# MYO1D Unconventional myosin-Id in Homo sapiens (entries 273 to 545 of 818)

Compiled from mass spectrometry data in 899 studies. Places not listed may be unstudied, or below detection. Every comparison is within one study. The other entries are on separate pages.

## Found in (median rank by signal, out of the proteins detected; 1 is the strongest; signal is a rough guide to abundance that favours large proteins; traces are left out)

- vertebra bone marrow [no. 1700 of 5400 (1 study)]
- T47D cells [no. 1600 of 4800 (7 studies, 240 to 2200)]
- HEK293 cells [no. 1800 of 6500 (36 studies, middle half 1300 to 2200)]
- air-liquid interface bronchial epithelial cultures (Homo sapiens with Rhinovirus C) [no. 1000 of 1900 (1 study)]
- thyroid [no. 1000 of 2100 (2 studies, 720 to 1400)]
- uterine fluid [no. 1100 of 2400 (1 study)]
- OVSAHO cells [no. 1600 of 5000 (1 study)]
- dermis [no. 1200 of 2500 (2 studies, 1000 to 1300)]
- COR-L24 cells [no. 2200 of 8500 (1 study)]
- 293T cells [no. 1700 of 5400 (2 studies, 1300 to 2100)]
- MDA-MB-231-LM2 cells [no. 1800 of 5600 (1 study)]
- limbal epithelial stem cells [no. 1500 of 4100 (1 study)]
- Huh7 cells (Homo sapiens with Severe acute respiratory syndrome coronavirus 2) [no. 1800 of 5900 (2 studies, 1400 to 2200)]
- HEK293 Flp-In cells [no. 2200 of 8400 (1 study)]
- RC-K8 cells [no. 2100 of 7800 (1 study)]
- MCF-7 cells [no. 1800 of 5600 (24 studies, middle half 1400 to 2400)]
- adipocytes [no. 1500 of 3700 (2 studies, 690 to 2200)]
- T-REx-293 cells [no. 2000 of 7100 (2 studies, 1500 to 2500)]
- Ishikawa cells [no. 1800 of 5400 (2 studies, 1200 to 2300)]
- lung tumor [no. 1600 of 4700 (5 studies, 1100 to 1900)]
- cultured cancer cells [no. 2200 of 8300 (1 study)]
- EA.hy926 cells [no. 2100 of 7900 (2 studies)]
- head and neck squamous cell carcinoma tumor [no. 2300 of 9200 (1 study)]
- HBEC3-KT cells [no. 1600 of 4600 (1 study)]
- skin organoid epidermis [no. 2000 of 7100 (1 study)]
- bronchoalveolar lavage fluid [no. 1700 of 4600 (1 study)]
- NCI-H929 cells [no. 2200 of 8500 (1 study)]
- LS174T cells [no. 1700 of 4700 (2 studies, 860 to 2500)]
- PC-3 cells [no. 2000 of 6400 (7 studies, 820 to 3400)]
- epidermis of skin equivalent [no. 1500 of 3700 (1 study)]
- skeletal muscle myotubes [no. 1400 of 3400 (2 studies, 660 to 2200)]
- testis [no. 1900 of 5700 (1 study)]
- coronary artery endothelial cells [no. 1400 of 3100 (3 studies, 810 to 1500)]
- A431 cells [no. 2200 of 7900 (3 studies, 2000 to 2700)]
- urine [no. 1200 of 2100 (2 studies, 1000 to 1300)]
- lung adenocarcinoma cells [no. 2100 of 7100 (2 studies, 2100 to 2200)]
- urinary bladder [no. 1700 of 4600 (1 study)]
- alveolar type 2 epithelial cells [no. 1300 of 2600 (1 study)]
- gastric tumor tissue [no. 970 of 1500 (1 study)]
- Flp-In 293 cells [no. 2200 of 7700 (1 study)]
- iPSC-derived cardioids [no. 1700 of 4600 (1 study)]
- NCM460 cells [no. 930 of 1300 (1 study)]
- HCA2 fibroblasts [no. 1100 of 2000 (1 study)]
- cancer-associated fibroblasts [no. 2000 of 6400 (1 study)]
- melanoma tumor [no. 1300 of 2700 (1 study)]
- HPAF-II cells [no. 1500 of 3400 (2 studies, 1300 to 1700)]
- metastatic tumor [no. 1200 of 2100 (1 study)]
- RPMI-8226 cells [no. 2000 of 6200 (2 studies, 1700 to 2300)]
- esophageal epithelium [no. 1300 of 2500 (1 study)]
- ocular surface [no. 1000 of 1600 (1 study)]
- ARPE-19 cells [no. 2100 of 6600 (2 studies, 980 to 3300)]
- appendix [no. 1200 of 2000 (1 study)]
- HFF-1 cells [no. 1800 of 4700 (4 studies, 870 to 3800)]
- lentoid bodies [no. 2500 of 8700 (1 study)]
- brain microvascular endothelial cells [no. 1900 of 5100 (4 studies, 660 to 2500)]
- umbilical vein endothelial cells [no. 2000 of 5900 (3 studies, 2000 to 2300)]
- MKN cells [no. 1300 of 2200 (1 study)]
- SW1990 cells [no. 2200 of 7000 (1 study)]
- skull [no. 1800 of 4200 (2 studies, 1000 to 2500)]
- soleus muscle [no. 2100 of 5800 (1 study)]
- primary hepatocytes [no. 2000 of 5400 (2 studies, 780 to 3200)]
- HaCaT cells [no. 2300 of 7100 (4 studies, 1100 to 4400)]
- Huh7 cells [no. 2400 of 7600 (7 studies, 1000 to 4500)]
- AMO-1 cells [no. 2000 of 5300 (1 study)]
- anterior lens capsule [no. 2000 of 5500 (1 study)]
- A-498 cells [no. 2400 of 7400 (1 study)]
- cerebellum [no. 1700 of 3700 (3 studies, 1400 to 1900)]
- stratum corneum [no. 1700 of 3500 (1 study)]
- trigeminal ganglion [no. 1300 of 2300 (1 study)]
- gastric tumor tissue immune cells [no. 1100 of 1600 (1 study)]
- placental villi (Homo sapiens with Zika virus) [no. 1600 of 3200 (1 study)]
- Ramos cells [no. 2100 of 5500 (4 studies, 1500 to 2400)]
- H9 embryonic stem cells [no. 1900 of 4600 (1 study)]
- Hep3B2.1-7 cells [no. 2300 of 6600 (1 study)]
- OE19 cells [no. 1600 of 3200 (1 study)]
- prostate tumor orthograft (Homo sapiens with Mus musculus) [no. 1500 of 3000 (1 study)]
- HMy2.C1R cells [no. 2500 of 7700 (1 study)]
- tear fluid [no. 1600 of 3100 (3 studies, 510 to 1700)]
- HepG2 cells [no. 2300 of 6700 (17 studies, middle half 1500 to 2900)]
- liver [no. 2000 of 4800 (17 studies, middle half 1600 to 2500)]
- NALM-6 cells [no. 2600 of 8100 (1 study)]
- HEK293T cells [no. 2200 of 5800 (31 studies, middle half 1900 to 2800)]
- frontal cortex [no. 1900 of 4100 (3 studies, 1800 to 4400)]
- KBM-7 cells [no. 2500 of 7500 (1 study)]
- visceral adipose tissue [no. 1400 of 2400 (2 studies, 1300 to 1500)]
- C3A cells [no. 1700 of 3400 (1 study)]
- KCNR cells [no. 2700 of 8700 (1 study)]
- mural thrombus [no. 1200 of 1700 (1 study)]
- kidney organoids [no. 1900 of 4200 (1 study)]
- adipose-derived stem cells [no. 1600 of 3100 (1 study)]
- VL-17A cells [no. 2300 of 6100 (1 study)]
- osteosarcoma cells [no. 2500 of 7100 (1 study)]
- 22Rv1 cells [no. 2200 of 5600 (6 studies, 1400 to 2900)]
- JHOC-5 cells [no. 2400 of 6900 (2 studies, 1100 to 3700)]
- mammary xenograft tumor (Homo sapiens with Mus musculus) [no. 2600 of 8100 (1 study)]
- HPNE cells [no. 2100 of 4900 (1 study)]
- BT-474 cells [no. 2300 of 5800 (4 studies, 380 to 3000)]
- amnion [no. 1400 of 2100 (1 study)]
- embryoid bodies [no. 2500 of 7200 (1 study)]
- SK-MEL-239 cells [no. 2000 of 4700 (1 study)]
- iPSC-derived cardiomyocytes [no. 2400 of 6500 (3 studies, 2300 to 3400)]
- DAOY cells [no. 2300 of 5900 (2 studies, 1600 to 3000)]
- HCT116 cells [no. 2300 of 6000 (25 studies, middle half 1800 to 2600)]
- meibomian gland carcinoma cells [no. 1900 of 3800 (1 study)]
- renal proximal tubular epithelial cells [no. 2600 of 7500 (1 study)]
- sputum [no. 1400 of 2200 (2 studies, 1200 to 1700)]
- MKL-1 cells (Homo sapiens with Merkel cell polyomavirus) [no. 1900 of 3900 (1 study)]
- LNCaP cells [no. 2400 of 6000 (7 studies, 700 to 3900)]
- monocyte-derived macrophages [no. 2300 of 5700 (5 studies, 1200 to 3300)]
- heart left ventricle [no. 2600 of 6800 (2 studies, 2400 to 2800)]
- sensorimotor cortex [no. 1800 of 3200 (1 study)]
- H441 cells [no. 2800 of 7700 (2 studies, 2500 to 3000)]
- NCI-H292 cells [no. 2400 of 6000 (1 study)]
- ABC-1 cells [no. 1800 of 3300 (1 study)]
- meningioma [no. 1500 of 2100 (1 study)]
- adrenal medulla [no. 1600 of 2400 (1 study)]
- HCC1937 cells [no. 2100 of 4100 (1 study)]
- pelvis bone marrow [no. 2400 of 5500 (1 study)]
- bile duct [no. 2200 of 4600 (1 study)]
- myotubes [no. 1600 of 2500 (1 study)]
- HGEK-16 gingival keratinocytes (Homo sapiens with Aggregatibacter actinomycetemcomitans) [no. 1900 of 3300 (1 study)]
- breast tumor [no. 2200 of 4400 (6 studies, 850 to 2500)]
- NCI-H1975 cells [no. 1800 of 3000 (1 study)]
- embryonic stem cells [no. 2800 of 7200 (5 studies, 2400 to 4900)]
- bone marrow mesenchymal progenitor cells [no. 1900 of 3500 (1 study)]
- glioblastoma tumor [no. 1900 of 3100 (1 study)]
- HGEK-16 gingival keratinocytes [no. 1800 of 3100 (1 study)]
- renal proximal tubular epithelial cells (Homo sapiens with BK polyomavirus) [no. 2900 of 7500 (1 study)]
- urothelial tumor cells [no. 2000 of 3700 (1 study)]
- brain [no. 2300 of 4700 (5 studies, 490 to 2500)]
- hepatocyte spheroids [no. 2000 of 3400 (2 studies, 1900 to 2000)]
- anus [no. 1700 of 2600 (1 study)]
- cardiac microtissue [no. 1900 of 3300 (1 study)]
- skeletal muscle fibers [no. 1900 of 3200 (1 study)]
- hepatocytes [no. 2200 of 4300 (6 studies, 1100 to 2400)]
- HGEK-16 gingival keratinocytes (Homo sapiens with Aggregatibacter aphrophilus) [no. 1900 of 3300 (1 study)]
- K562 cells [no. 2800 of 6900 (17 studies, middle half 1900 to 3100)]
- HGEK-16 gingival keratinocytes (Homo sapiens with Aggregatibacter aphrophilus with Aggregatibacter actinomycetemcomitans) [no. 2000 of 3300 (1 study)]
- iPSC-derived endothelial cells [no. 2800 of 6700 (1 study)]
- MDA-MB-231 cells [no. 2600 of 5600 (7 studies, 2000 to 4800)]
- glioblastoma cells [no. 2800 of 6800 (4 studies, 530 to 4300)]
- MEG-01 cells [no. 2900 of 7300 (2 studies, 2400 to 3500)]
- urothelial tumoroids [no. 2100 of 3800 (1 study)]
- pancreatic cancer cells [no. 2900 of 7000 (2 studies, 1400 to 4400)]
- U-87 MG cells [no. 3000 of 7400 (3 studies, 740 to 4800)]
- motor cortex [no. 1900 of 3000 (1 study)]
- EGI-1 cells [no. 2700 of 5800 (1 study)]
- parietal cortex [no. 2100 of 3700 (1 study)]
- temporal cortex [no. 2400 of 4800 (2 studies, 2200 to 2700)]
- endometrium [no. 2200 of 4000 (1 study)]
- HEK293A cells [no. 2400 of 4400 (1 study)]
- CuFi-5 cells [no. 2200 of 3700 (1 study)]
- interventricular septum [no. 2700 of 5400 (1 study)]
- blood [no. 2100 of 3400 (1 study)]
- induced pluripotent stem cells [no. 3200 of 7800 (10 studies, middle half 2400 to 4300)]
- U2OS cells [no. 3000 of 6600 (9 studies, middle half 2000 to 3400)]
- occipital cortex [no. 2300 of 3800 (1 study)]
- H460 cells [no. 3000 of 6500 (1 study)]
- BT-549 cells [no. 2900 of 5900 (2 studies, 2400 to 3300)]
- OE33 cells [no. 2500 of 4600 (2 studies, 1900 to 3100)]
- A375 cells [no. 3400 of 8000 (4 studies, 3200 to 4400)]
- WaGa cells (Homo sapiens with Merkel cell polyomavirus) [no. 2400 of 4200 (1 study)]
- left atrium [no. 2800 of 5300 (1 study)]
- SaOS-2 cells [no. 3200 of 7000 (1 study)]
- colon submucosa/wall [no. 2100 of 3000 (1 study)]
- SH-SY5Y cells [no. 3600 of 8600 (6 studies, 1500 to 6400)]
- OECM-1 cells [no. 3100 of 6700 (1 study)]
- WM239A cells [no. 3300 of 7200 (1 study)]
- stem cell-derived islets [no. 2700 of 4700 (1 study)]
- cardiac organoids [no. 3200 of 6600 (1 study)]
- Hs 578T cells [no. 2900 of 5600 (2 studies, 2100 to 3700)]
- subcutaneous adipose tissue [no. 2400 of 3900 (3 studies, 910 to 2600)]
- stem cell-derived cardiomyocyte aggregates [no. 2500 of 4000 (1 study)]
- iPSC-derived macrophages [no. 3200 of 6400 (2 studies, 1100 to 5200)]
- KMS-34 cells [no. 2700 of 4700 (1 study)]
- hCMEC/D3 cells [no. 3000 of 5500 (2 studies, 1400 to 4500)]
- LPS141 cells [no. 3300 of 6600 (1 study)]
- T-ALL cells [no. 3500 of 7500 (1 study)]
- Mast97 cells [no. 3800 of 8700 (1 study)]
- left ventricle [no. 3400 of 6700 (2 studies, 3100 to 3600)]
- LM2 cells [no. 3600 of 7400 (1 study)]
- A549 cells (Homo sapiens with Influenza A virus) [no. 4000 of 8800 (2 studies, 2700 to 5200)]
- T cells [no. 3100 of 5100 (1 study)]
- cerebral organoids [no. 3400 of 6100 (3 studies, 2000 to 4000)]
- SD-1 cells [no. 3300 of 5700 (1 study)]
- tonsil [no. 3100 of 5000 (1 study)]
- granulosa cells [no. 3300 of 5700 (1 study)]
- colon cancer cells [no. 3400 of 6100 (1 study)]
- OV231 cells [no. 3700 of 7200 (1 study)]
- pelvis [no. 3300 of 5400 (1 study)]
- induced neurons [no. 3900 of 7600 (3 studies, 3400 to 5200)]
- right atrium [no. 3200 of 5200 (2 studies, 3000 to 3400)]
- skeletal muscle [no. 3200 of 5100 (1 study)]
- HCT-15 cells [no. 3500 of 5900 (2 studies, 3000 to 3900)]
- HEL92.1.7 cells [no. 3500 of 5800 (1 study)]
- MFM223 and MDA-MB-231 cells [no. 3800 of 6900 (1 study)]
- induced hepatocytes [no. 3500 of 5900 (1 study)]
- medulloblastoma [no. 4200 of 8200 (1 study)]
- medulloblastoma tumor [no. 4200 of 8300 (1 study)]
- luminal progenitor cells [no. 3500 of 5800 (1 study)]
- iPSC-derived neural cells [no. 4200 of 8300 (1 study)]
- SNU-423 cells [no. 3800 of 6600 (1 study)]
- SUM159PT cells [no. 3700 of 6400 (3 studies, 1800 to 4600)]
- A549 cells (Homo sapiens with Human adenovirus C serotype 5) [no. 3500 of 5600 (1 study)]
- midbrain organoids [no. 3700 of 6300 (1 study)]
- A549 cells [no. 3900 of 7000 (4 studies, 2300 to 5400)]
- stem cell-derived cerebral organoids [no. 3600 of 5600 (1 study)]
- 1321N1 cells [no. 5000 of 11000 (1 study)]
- A673 cells [no. 3900 of 6300 (1 study)]
- EBC-1 cells [no. 4100 of 7100 (1 study)]
- OVCAR-3 cells [no. 4600 of 8700 (2 studies, 4100 to 5200)]
- iPSC-derived dopaminergic neurons [no. 4700 of 8800 (1 study)]
- H4 cells [no. 3600 of 5100 (1 study)]
- MAST109 cells [no. 4700 of 8700 (1 study)]
- Jurkat cells [no. 4300 of 7100 (6 studies, 3000 to 4600)]
- SK-MEL-2 cells [no. 4100 of 6600 (1 study)]
- HEK293T cells (Homo sapiens with Severe acute respiratory syndrome coronavirus 2) [no. 3700 of 5200 (1 study)]
- vertebra [no. 3800 of 5700 (1 study)]
- myocardium [no. 3900 of 6000 (1 study)]
- RKO cells [no. 4300 of 7000 (1 study)]
- DU145 cells [no. 4000 of 6200 (2 studies)]
- HAP1 cells [no. 4400 of 7200 (5 studies, 3800 to 5800)]
- T24 cells [no. 4600 of 7700 (2 studies, 3100 to 6000)]
- A2780 cells [no. 4400 of 7300 (3 studies, 1000 to 5100)]
- germinal vesicle oocytes [no. 4100 of 6000 (1 study)]
- SKM-1 cells [no. 4200 of 6000 (1 study)]
- HFFF-TERT fibroblasts (Homo sapiens with human cytomegalovirus) [no. 4700 of 7300 (1 study)]
- MIA PaCa-2 cells [no. 5200 of 8600 (1 study)]
- CD34+ hematopoietic stem/progenitor cells [no. 4900 of 7000 (1 study)]
- LP-1 cells [no. 5300 of 8100 (1 study)]
- HT-1080 cells [no. 5500 of 8900 (1 study)]
- trophectoderm-like cells [no. 5900 of 8600 (1 study)]

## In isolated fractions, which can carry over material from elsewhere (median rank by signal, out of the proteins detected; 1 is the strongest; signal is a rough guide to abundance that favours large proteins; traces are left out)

- metastatic melanoma tissue, extracellular vesicles [no. 47 of 6000 (1 study)]
- spinal cord, synaptoneurosomes [no. 78 of 5500 (1 study)]
- LAPC-4 cells, extracellular vesicles [no. 93 of 5600 (1 study)]
- Caco-2 cells, membranes [no. 70 of 2600 (1 study)]
- brain white matter, myelin [no. 160 of 4600 (1 study)]
- bronchial epithelial cells, mucus [no. 190 of 4000 (1 study)]
- K562 cells, lysosomal insoluble fraction [no. 180 of 3600 (1 study)]
- cingulate gyrus, sarkosyl-insoluble fraction [no. 100 of 1100 (1 study)]
- MCF7 cells, membrane and organelle fraction [no. 130 of 1800 (1 study)]
- HEK293 cells, polysome fractions 9-10 [no. 180 of 2900 (1 study)]
- nasal epithelial cells, mucus [no. 220 of 4000 (1 study)]
- brain, sarkosyl-insoluble fraction [no. 170 of 2500 (1 study)]
- carotid atherosclerotic plaque, extracellular vesicles [no. 110 of 980 (2 studies, 57 to 160)]
- HEK293 cells, polysome fractions 11-20 [no. 180 of 2300 (1 study)]
- dermal fibroblasts, extracellular matrix [no. 160 of 1400 (1 study)]
- aortic valve, extracellular vesicles [no. 140 of 900 (1 study)]
- BxPC-3 cells, extracellular vesicles (Homo sapiens with Rattus norvegicus) [no. 150 of 960 (1 study)]
- angular gyrus, sarkosyl-insoluble fraction [no. 410 of 7500 (1 study)]
- glomerulus, extracellular matrix-enriched fraction [no. 160 of 1100 (1 study)]
- bronchial epithelial cells, apical secretome [no. 120 of 500 (1 study)]
- virions (Human betaherpesvirus 5 with Homo sapiens) [no. 310 of 2800 (1 study)]
- cerebral cortex, synaptoneurosomes [no. 440 of 5400 (1 study)]
- plasma cells, cell surface [no. 360 of 3500 (1 study)]
- amniotic fluid, extracellular vesicles [no. 350 of 3400 (3 studies, 210 to 520)]
- engineered vascular tissue, ECM-enriched extract (guanidine) [no. 540 of 7800 (1 study)]
- MCF10A cells, extracellular vesicles [no. 280 of 2100 (1 study)]
- AGS cells, extracellular vesicles (Homo sapiens with Helicobacter pylori) [no. 250 of 1600 (1 study)]
- urine, extracellular vesicles [no. 220 of 1100 (3 studies, 110 to 290)]
- foreskin fibroblasts, nucleus [no. 450 of 4500 (1 study)]
- HCT116 cells, membranes [no. 390 of 3100 (2 studies, 320 to 460)]
- aorta, whole extract [no. 250 of 1200 (1 study)]
- Jurkat cells, extracellular vesicles [no. 480 of 4600 (1 study)]
- BxPC-3 cells, extracellular vesicles [no. 180 of 650 (1 study)]
- AGS cells, extracellular vesicles [no. 290 of 1400 (1 study)]
- HEK293 cells, mitochondria [no. 430 of 3100 (4 studies, 230 to 880)]
- Expi293F cells, extracellular vesicles [no. 410 of 2900 (1 study)]
- K562 cells, mitochondria [no. 430 of 3100 (1 study)]
- Ewing sarcoma xenograft tumors, plasma membrane (Homo sapiens with Mus musculus) [no. 340 of 1800 (1 study)]
- HUVEC, extracellular matrix deposit [no. 340 of 1700 (1 study)]
- HEK293T cells, extracellular vesicles [no. 470 of 3100 (2 studies, 330 to 610)]
- aorta, anion exchange late peak [no. 340 of 1700 (1 study)]